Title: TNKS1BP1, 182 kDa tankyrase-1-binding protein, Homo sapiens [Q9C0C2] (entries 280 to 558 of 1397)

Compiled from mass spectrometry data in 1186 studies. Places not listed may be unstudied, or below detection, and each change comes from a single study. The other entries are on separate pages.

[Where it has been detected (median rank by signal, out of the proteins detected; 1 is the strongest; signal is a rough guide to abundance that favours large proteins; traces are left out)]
- SW480 cells [rank 1300 of 6700 (8 studies, middle half 1200 to 1600)]
- Mast97 cells [rank 1500 of 8700 (1 study)]
- bone marrow stromal stem cells [rank 960 of 3700 (1 study)]
- ovarian carcinoma [rank 1100 of 4400 (1 study)]
- intestinal epithelial cell monolayers [rank 1200 of 5500 (1 study)]
- epithelium overlying fibroblastic foci [rank 800 of 2500 (1 study)]
- IGROV1 cells [rank 1200 of 5200 (1 study)]
- cholangiocytes [rank 1400 of 7500 (1 study)]
- tumor pericytes [rank 1200 of 5600 (1 study)]
- colon mucosa [rank 990 of 3700 (4 studies, 840 to 1300)]
- cardiac fibroblasts [rank 920 of 3200 (2 studies, 570 to 1300)]
- SaOS-2 cells [rank 1400 of 7000 (1 study)]
- A549-ACE2 cells (Homo sapiens with Severe acute respiratory syndrome coronavirus 2) [rank 1200 of 5700 (3 studies, 330 to 1600)]
- liver endothelial cells [rank 1500 of 8400 (1 study)]
- HGEK-16 gingival keratinocytes (Homo sapiens with Aggregatibacter actinomycetemcomitans) [rank 940 of 3300 (1 study)]
- aortic endothelial cells [rank 1300 of 6100 (2 studies, 780 to 1800)]
- NUGC cells [rank 780 of 2200 (1 study)]
- jejunal enteroids [rank 1400 of 6700 (1 study)]
- T24 cells [rank 1300 of 5700 (3 studies, 450 to 1500)]
- midbrain organoids [rank 1100 of 4400 (2 studies, 680 to 1500)]
- glioblastoma cells [rank 1400 of 6800 (4 studies, 890 to 2100)]
- HPAC cells [rank 810 of 2400 (3 studies, 650 to 1000)]
- transplanted colon organoids [rank 1100 of 4700 (1 study)]
- SNU-387 cells [rank 1300 of 6300 (2 studies, 650 to 2000)]
- bone marrow stromal cells [rank 890 of 2800 (2 studies, 850 to 940)]
- PC-3 cells [rank 1300 of 5800 (10 studies, middle half 930 to 2100)]
- H1975 cells [rank 930 of 3000 (1 study)]
- MFM223 and MDA-MB-231 cells [rank 1400 of 6900 (1 study)]
- iPSC-derived endothelial cells [rank 1400 of 6700 (1 study)]
- A549-ACE2 cells (Homo sapiens with Severe acute respiratory syndrome-related coronavirus) [rank 1300 of 5700 (1 study)]
- colorectal adenoma [rank 1200 of 5200 (2 studies, 1100 to 1400)]
- articular chondrocytes [rank 1500 of 7200 (1 study)]
- CHME3 cells [rank 1100 of 3800 (1 study)]
- podocytes [rank 890 of 2700 (2 studies, 880 to 900)]
- prostate tumor orthograft (Homo sapiens with Mus musculus) [rank 940 of 3000 (1 study)]
- A549-ACE2 cells [rank 1300 of 5700 (3 studies, 450 to 1600)]
- cerebral organoids [rank 1400 of 6100 (7 studies, 1000 to 2000)]
- prostate [rank 1200 of 4700 (2 studies, 740 to 1700)]
- lung tumor [rank 1200 of 4700 (5 studies, 220 to 1700)]
- RD cells [rank 1600 of 7700 (2 studies, 1500 to 1600)]
- glioma stem cells [rank 1500 of 7000 (3 studies, 1300 to 2400)]
- testicular peritubular cells [rank 890 of 2600 (2 studies, 790 to 1000)]
- pluripotent stem cells [rank 1300 of 5600 (1 study)]
- NCI-H1975 cells [rank 1300 of 5500 (2 studies, 880 to 1800)]
- colon goblet cells [rank 1500 of 6800 (1 study)]
- stratum corneum [rank 1100 of 3500 (1 study)]
- right ventricle myocardium [rank 920 of 2600 (1 study)]
- keratinocytes [rank 1100 of 4100 (6 studies, 60 to 2400)]
- umbilical vein endothelial cells [rank 1200 of 4100 (6 studies, 650 to 1500)]
- femoral artery [rank 1100 of 3600 (1 study)]
- brain endothelial cells [rank 1700 of 8500 (1 study)]
- HPAF-II cells [rank 940 of 2700 (3 studies, 760 to 1100)]
- H441 cells [rank 1600 of 7600 (3 studies, 810 to 1900)]
- fibroblastic foci [rank 940 of 2700 (1 study)]
- iPSC-derived neurons [rank 1500 of 6800 (6 studies, 720 to 1800)]
- foreskin fibroblasts [rank 990 of 3000 (3 studies, 110 to 1400)]
- OE33 cells [rank 1200 of 4600 (2 studies, 930 to 1500)]
- Caki-2 cells [rank 1000 of 3300 (1 study)]
- HEK293T cells (Homo sapiens with Severe acute respiratory syndrome coronavirus 2) [rank 1300 of 5200 (1 study)]
- prostate cancer organoids [rank 1500 of 7100 (1 study)]
- H4 cells [rank 1300 of 5100 (1 study)]
- GAMG cells [rank 1500 of 7000 (2 studies, 1200 to 1900)]
- UPMM2 cells [rank 1000 of 3000 (1 study)]
- neural stem cells [rank 1700 of 8400 (2 studies, 1500 to 1900)]
- HMC3 cells [rank 1700 of 8100 (2 studies, 1500 to 1800)]
- AsPC-1 cells [rank 1200 of 4000 (3 studies, 690 to 1500)]
- BEAS-2B cells [rank 1300 of 5100 (2 studies, 1100 to 1600)]
- HPNE cells [rank 1300 of 4900 (1 study)]
- HT-1080 cells [rank 1300 of 5000 (5 studies, 860 to 3400)]
- pancreatic stroma [rank 840 of 2000 (1 study)]
- UT-7 cells [rank 1400 of 5900 (1 study)]
- myospheres [rank 930 of 2500 (1 study)]
- adrenal gland [rank 1600 of 6900 (2 studies, 1200 to 1900)]
- SiHa cells (Homo sapiens with Human papillomavirus type 16) [rank 1200 of 3900 (1 study)]
- SW620 cells [rank 1500 of 6700 (4 studies, 950 to 3200)]
- MDA-MB-231 cells [rank 1300 of 4600 (36 studies, middle half 810 to 1600)]
- RCC4 cells [rank 1500 of 6300 (1 study)]
- iPSC-derived cortical neurons [rank 1400 of 5500 (2 studies, 880 to 1900)]
- neural stem cell spheroids [rank 980 of 2600 (1 study)]
- intestinal organoid monolayers (Homo sapiens with microbial community) [rank 1500 of 6300 (1 study)]
- UPMD2 cells [rank 1100 of 3200 (1 study)]
- dermis [rank 910 of 2300 (3 studies, 440 to 1600)]
- KMS-34 cells [rank 1300 of 4700 (1 study)]
- pleura [rank 1400 of 5500 (1 study)]
- granulosa cells [rank 1300 of 4600 (3 studies, 1300 to 1700)]
- WPMY-1 cells [rank 1100 of 3100 (1 study)]
- SK-MEL-28 cells [rank 2000 of 11000 (1 study)]
- craniopharyngioma [rank 1400 of 5300 (1 study)]
- cortical organoids [rank 1400 of 4900 (3 studies, 540 to 1400)]
- Caki-1 cells [rank 1000 of 2800 (2 studies, 900 to 1100)]
- primary hepatocytes [rank 1400 of 5400 (2 studies, 1300 to 1600)]
- cultured cancer cells [rank 1800 of 8300 (1 study)]
- Panc-1 cells [rank 1500 of 5900 (7 studies, 640 to 3000)]
- neuroepithelial stem cells [rank 1100 of 3200 (1 study)]
- pancreatic ductal adenocarcinoma xenograft (Homo sapiens with Mus musculus) [rank 1000 of 2800 (1 study)]
- HGEK-16 gingival keratinocytes [rank 1100 of 3100 (1 study)]
- A2780 cells [rank 1500 of 6100 (4 studies, 1100 to 2600)]
- pancreatic duct-like organoids [rank 1400 of 5200 (2 studies, 900 to 1900)]
- pancreatic tumor stroma [rank 860 of 1900 (1 study)]
- UPMM3 cells [rank 1100 of 3200 (1 study)]
- BT-20 cells [rank 1500 of 6000 (2 studies, 640 to 2400)]
- SW48 cells [rank 1200 of 3400 (1 study)]
- HGEK-16 gingival keratinocytes (Homo sapiens with Aggregatibacter aphrophilus with Aggregatibacter actinomycetemcomitans) [rank 1100 of 3300 (1 study)]
- melanoma [rank 1700 of 7300 (3 studies, 1500 to 2400)]
- HSMM-C3 cells [rank 1300 of 4100 (1 study)]
- colorectal cancer organoids [rank 1600 of 6200 (3 studies, 570 to 2300)]
- urinary bladder [rank 1100 of 3100 (2 studies, 640 to 1600)]
- iPSC-derived dopaminergic neurons [rank 1900 of 8800 (1 study)]
- skin dermal-epidermal junction [rank 610 of 920 (1 study)]
- exocrine pancreas [rank 1500 of 5800 (2 studies, 1500 to 1600)]
- Huh7 cells [rank 1700 of 7400 (9 studies, middle half 1100 to 2900)]
- colon organoids [rank 1200 of 3300 (3 studies, 840 to 1200)]
- exocrine pancreas parenchyma [rank 1000 of 2500 (1 study)]
- heart left ventricle [rank 1700 of 6800 (2 studies, 1200 to 2200)]
- ES-2 cells [rank 1400 of 4800 (1 study)]
- PSN1 cells [rank 1900 of 8900 (1 study)]
- visceral adipose tissue [rank 960 of 2300 (3 studies, 810 to 1000)]
- liver [rank 1400 of 4700 (19 studies, middle half 1000 to 1800)]
- SNU-475 cells [rank 650 of 1000 (1 study)]
- thyroid [rank 900 of 1900 (1 study)]
- MAST109 cells [rank 1900 of 8700 (1 study)]
- SCC-25 cells [rank 1200 of 3300 (1 study)]
- neural progenitor cells [rank 1600 of 6500 (4 studies, 1400 to 2300)]
- hepatocytes [rank 1300 of 4100 (7 studies, 900 to 2800)]
- metastatic tumor [rank 940 of 2100 (1 study)]
- breast cell lines [rank 1000 of 2300 (1 study)]
- iPSC-derived cardiomyocyte differentiation culture [rank 1400 of 4400 (1 study)]
- right atrium [rank 1500 of 5200 (2 studies, 1000 to 1900)]
- NCI-H23 cells [rank 1600 of 6100 (2 studies, 900 to 2300)]
- ACHN cells [rank 1200 of 3400 (1 study)]
- HFE cells [rank 860 of 1700 (1 study)]
- Caco-2 cells [rank 1500 of 5200 (5 studies, 450 to 2700)]
- A375 cells [rank 1600 of 6000 (13 studies, middle half 1400 to 2000)]
- KCNR cells [rank 2000 of 8700 (1 study)]
- KYSE-270 cells [rank 1900 of 8300 (1 study)]
- pancreatic cancer cells [rank 1800 of 7000 (2 studies, 1600 to 2000)]
- internal thoracic artery endothelial cells [rank 1200 of 3000 (1 study)]
- medulloblastoma [rank 1900 of 7700 (2 studies, 1400 to 2300)]
- intestine [rank 1000 of 2400 (2 studies, 700 to 1400)]
- K029A cells [rank 1800 of 6600 (1 study)]
- coronary artery endothelial cells [rank 1500 of 4700 (3 studies, 1100 to 1600)]
- RT-112 cells [rank 1100 of 2600 (2 studies, 880 to 1300)]
- OCI-AML3 cells [rank 1400 of 4300 (3 studies, 1000 to 2400)]
- LN-229 cells [rank 710 of 1100 (1 study)]
- OPM-2 cells [rank 2000 of 8100 (1 study)]
- OCI-Ly1 cells [rank 1900 of 7900 (1 study)]
- cultured adipocytes [rank 1700 of 6000 (1 study)]
- kidney [rank 1400 of 3900 (5 studies, 600 to 1900)]
- AC16 cells [rank 1800 of 6500 (2 studies, 1500 to 2000)]
- HCT-15 cells [rank 1700 of 5900 (2 studies, 700 to 2700)]
- HFF-1 cells (Homo sapiens with Monkeypox virus) [rank 1200 of 3000 (1 study)]
- Burkitt lymphoma tumor [rank 1600 of 4900 (1 study)]
- WI-38 cells [rank 1100 of 2500 (1 study)]
- melanoma tumor [rank 1200 of 2700 (1 study)]
- colon submucosa/wall [rank 1200 of 3000 (1 study)]
- QH cells [rank 1400 of 3500 (1 study)]
- HCT116 cells [rank 1700 of 5700 (28 studies, middle half 1300 to 2200)]
- paraganglioma [rank 1300 of 3500 (1 study)]
- RKO cells [rank 1700 of 5600 (8 studies, middle half 1200 to 1900)]
- colon [rank 1500 of 4400 (6 studies, 190 to 2500)]
- ileum [rank 1400 of 3500 (1 study)]
- Capan-2 cells [rank 1100 of 2400 (3 studies, 1000 to 1300)]
- placenta barrier model [rank 2000 of 7000 (1 study)]
- induced hepatocytes [rank 1800 of 5900 (1 study)]
- SCaBER cells [rank 1700 of 5400 (1 study)]
- NCI-H2030 cells [rank 1800 of 5600 (2 studies, 1500 to 2000)]
- RH36 cells [rank 1500 of 4300 (1 study)]
- Ishikawa cells [rank 1700 of 5400 (2 studies, 1100 to 2300)]
- LS174T cells [rank 1600 of 4700 (2 studies, 1100 to 2200)]
- LS1034 cells [rank 2100 of 7900 (1 study)]
- CA1 region of hippocampus [rank 1700 of 5300 (1 study)]
- high-grade glioma [rank 1400 of 3500 (2 studies, 760 to 2000)]
- lung airway cells [rank 920 of 1500 (1 study)]
- colorectal tumor [rank 1500 of 4000 (5 studies, 950 to 1800)]
- mitral valve [rank 1300 of 3000 (1 study)]
- KG-1a cells [rank 1900 of 6000 (1 study)]
- hTERT-BJ-5ta fibroblasts [rank 1200 of 2300 (1 study)]
- prostate cancer cells [rank 2000 of 7100 (3 studies, 1100 to 3800)]
- dermal interstitial fluid [rank 860 of 1300 (1 study)]
- Huh7 cells (Homo sapiens with Severe acute respiratory syndrome coronavirus 2) [rank 1900 of 5900 (2 studies, 1500 to 2200)]
- hippocampus [rank 1600 of 4200 (3 studies, 1500 to 2200)]
- 451Lu cells [rank 1500 of 4000 (1 study)]
- Ewing sarcoma cells [rank 2100 of 7300 (1 study)]
- MCF-7 cells [rank 1700 of 4700 (27 studies, middle half 1100 to 1900)]
- VCaP cells [rank 1900 of 6300 (2 studies, 1800 to 2100)]
- bone marrow mesenchymal progenitor cells [rank 1400 of 3500 (1 study)]
- pancreatic ductal adenocarcinoma cells [rank 930 of 1400 (1 study)]
- pancreatic stellate cells [rank 880 of 1300 (1 study)]
- DLD-1 cells [rank 1500 of 3800 (9 studies, middle half 1300 to 1600)]
- A431 cells [rank 2200 of 7900 (3 studies, 1900 to 2600)]
- hESC-derived organoids [rank 2100 of 7200 (1 study)]
- iPSC-derived cardiomyocytes [rank 2000 of 6200 (5 studies, 1000 to 3700)]
- telencephalic organoids [rank 1900 of 5900 (1 study)]
- mature scar [rank 930 of 1400 (1 study)]
- WM239A cells [rank 2100 of 7200 (1 study)]
- adipose-derived stem cells [rank 1400 of 3100 (1 study)]
- iPSC-derived midbrain progenitor cells [rank 2000 of 6700 (1 study)]
- jejunal mucosa [rank 2000 of 6400 (1 study)]
- SUIT-2 cells [rank 1100 of 2100 (1 study)]
- ReN-derived astrocytes [rank 1200 of 2300 (1 study)]
- trophoblast stem cells [rank 1800 of 5200 (2 studies, 280 to 3400)]
- RPE1 cells [rank 1600 of 3800 (4 studies, 820 to 2200)]
- MKN45 cells [rank 1200 of 2400 (1 study)]
- BLM cells [rank 2200 of 7700 (1 study)]
- gingival crevicular fluid (Homo sapiens with microbial community) [rank 1300 of 2500 (1 study)]
- proximal tubular epithelial cells [rank 2000 of 6400 (1 study)]
- iris [rank 1300 of 2800 (1 study)]
- HEK293A cells [rank 1700 of 4400 (1 study)]
- SK-MEL-147 cells [rank 2300 of 8000 (1 study)]
- Patu-T cells [rank 1300 of 2800 (1 study)]
- SET-2 cells [rank 2000 of 5900 (1 study)]
- meningioma [rank 1200 of 2100 (1 study)]
- hepatocyte spheroids [rank 1500 of 3400 (2 studies, 1500 to 1600)]
- kidney organoids [rank 1600 of 3800 (2 studies, 1400 to 1800)]
- NCI-H1650 cells [rank 1500 of 3300 (1 study)]
- hematopoietic stem cells [rank 1500 of 3500 (1 study)]
- medulloblastoma tumor [rank 2400 of 8300 (1 study)]
- aortic valve [rank 1600 of 3800 (1 study)]
- left atrium [rank 1900 of 5300 (1 study)]
- glioblastoma stem cells [rank 1600 of 3400 (1 study)]
- H4 neuroglioma cells [rank 1600 of 3500 (1 study)]
- HK-2 cells [rank 1800 of 4600 (2 studies, 1300 to 2400)]
- bile duct [rank 1800 of 4600 (1 study)]
- HEK293T cells [rank 2000 of 5600 (36 studies, middle half 1400 to 2800)]
- HAP1 cells [rank 2300 of 7100 (11 studies, middle half 1500 to 2400)]
- skin tumor [rank 2200 of 6500 (1 study)]
- DAOY cells [rank 2100 of 5900 (2 studies, 1900 to 2200)]
- cytotrophoblast progenitor cells [rank 1500 of 2900 (1 study)]
- UM-UC-3 cells [rank 1900 of 5200 (1 study)]
- H1299 cells [rank 2300 of 7300 (3 studies, 2200 to 2300)]
- Huh7 xenograft tumor (Homo sapiens with Mus musculus) [rank 1800 of 4400 (1 study)]
- amnion [rank 1200 of 2100 (1 study)]
- oral squamous cell carcinoma tissue [rank 1100 of 1700 (1 study)]
- small airway [rank 1400 of 2600 (1 study)]
- jejunal enterocytes [rank 2200 of 6200 (1 study)]
- pancreas [rank 1600 of 3600 (6 studies, 450 to 2100)]
- lung alveoli [rank 1100 of 1700 (1 study)]
- KM12 cells [rank 2100 of 5500 (2 studies, 1600 to 2500)]
- THP-1 macrophages [rank 2000 of 5200 (6 studies, 480 to 3500)]
- patient-derived tumoroids [rank 2300 of 6600 (1 study)]
- 786-O cells [rank 1100 of 1600 (1 study)]
- hippocampal graft (Homo sapiens with Mus musculus) [rank 2500 of 7600 (1 study)]
- HD-MB03 cells [rank 1900 of 4300 (2 studies, 1700 to 2000)]
- WM-266-4 cells [rank 1400 of 2500 (1 study)]
- SK-HEP-1 cells [rank 1700 of 3600 (1 study)]
- HEK293 cells [rank 2300 of 6800 (35 studies, middle half 1600 to 3100)]
- LPS141 cells [rank 2300 of 6600 (1 study)]
- perirhinal cortex [rank 2000 of 4900 (1 study)]
- CuFi-5 cells [rank 1700 of 3700 (1 study)]
- ECRF24 cells [rank 1600 of 3300 (1 study)]
- liver metastasis [rank 2400 of 7000 (1 study)]
- KM12L4a cells [rank 2100 of 5600 (1 study)]
- MDA-MB-435 cells [rank 1300 of 2000 (1 study)]
- myotubes [rank 1400 of 2500 (3 studies, 420 to 2300)]
- pancreatic islets [rank 2000 of 4700 (3 studies, 400 to 2400)]
- white matter [rank 1800 of 4100 (2 studies, 970 to 2700)]
- 293T cells (Homo sapiens with Severe acute respiratory syndrome coronavirus 2) [rank 2500 of 7600 (1 study)]
- brain [rank 2100 of 5100 (3 studies, 1700 to 2700)]
- K562 cells [rank 2300 of 6200 (19 studies, middle half 1700 to 3200)]
- intrahepatic cholangiocarcinoma cell lines [rank 1500 of 2700 (1 study)]
- 293T cells [rank 2600 of 7600 (1 study)]
- PANC-1 and stellate cell co-culture [rank 1400 of 2200 (1 study)]
- LP-1 cells [rank 2700 of 8100 (1 study)]
- differentiated neurons [rank 1700 of 3200 (1 study)]
- QBI-293 cells [rank 2500 of 7000 (1 study)]
- MOLM-13 cells [rank 2600 of 7600 (2 studies, 2400 to 2800)]
- iPSC-derived podocytes [rank 1700 of 3400 (1 study)]
- entorhinal cortex [rank 2100 of 4800 (1 study)]
- differentiated neural progenitor cells [rank 2300 of 5900 (1 study)]
- neuroblastoma cells [rank 1900 of 3800 (1 study)]
- pancreatic β-like cell spheroids [rank 1500 of 2400 (1 study)]
- colon cancer cells [rank 2400 of 6100 (1 study)]
- AGS cells [rank 2200 of 5300 (3 studies, 2200 to 2600)]
- DU145 cells [rank 2400 of 6200 (2 studies, 2100 to 2700)]
- endometrium [rank 1900 of 4000 (1 study)]
- cardiac microtissue [rank 1800 of 3300 (1 study)]
- BJ fibroblasts [rank 1500 of 2500 (1 study)]
- RC-K8 cells [rank 2700 of 7800 (1 study)]
- PC-3 and PC-3M cells [rank 1600 of 2600 (1 study)]